Title: Pseudomonas aeruginosa PA2954 – DUF1285 domain-containing protein [Q9HZP4]

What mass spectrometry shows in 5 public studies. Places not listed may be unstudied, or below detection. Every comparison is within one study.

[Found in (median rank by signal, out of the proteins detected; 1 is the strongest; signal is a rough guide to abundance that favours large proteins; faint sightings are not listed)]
cultured cells [#1800 of 3800 (4 studies, 1200 to 2200)]

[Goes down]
piperacillin (4 h) vs untreated 4 h control, in Pseudomonas aeruginosa clinical isolate LESB58 grown in cation-adjusted Mueller-Hinton broth: 2.1× (n=4)

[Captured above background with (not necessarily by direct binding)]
100 µM D3 probe enrichment vs DMSO, in streptavidin enrichments of D3 probe-labelled proteins from Pseudomonas aeruginosa PAO1 cells: 3× (n=4)